Arabidopsis thaliana At4g24175 Uncharacterized protein

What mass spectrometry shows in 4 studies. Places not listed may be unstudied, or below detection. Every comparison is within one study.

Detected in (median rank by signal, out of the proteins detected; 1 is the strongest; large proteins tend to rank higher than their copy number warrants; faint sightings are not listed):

• seedling; rank 3100 of 6000 (2 studies, 2800 to 3500)

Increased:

• 24 h white light vs 0 h (etiolated), in whole seedlings of Arabidopsis thaliana Col-0 grown 3 days in the dark: 2.5× (n=3)
• 48 h white light vs 0 h (etiolated), in whole seedlings of Arabidopsis thaliana Col-0 grown 3 days in the dark: 2.8× (n=3)
• 72 h white light vs 0 h (etiolated), in whole seedlings of Arabidopsis thaliana Col-0 grown 3 days in the dark: 2.7× (n=3)
• 96 h white light vs 0 h (etiolated), in whole seedlings of Arabidopsis thaliana Col-0 grown 3 days in the dark: 2.5× (n=3)

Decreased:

• nitrogen starvation vs control with nitrogen, in Arabidopsis thaliana Col-0 plants: 3.2× (n=4)
• carbon starvation vs control with carbon, in atg7 knockout, in Arabidopsis thaliana plants: quantified only in atg7 control (n=4)
• carbon starvation vs control with carbon, in atg8 nine-gene mutant, in Arabidopsis thaliana plants: quantified only in atg8 control (n=4)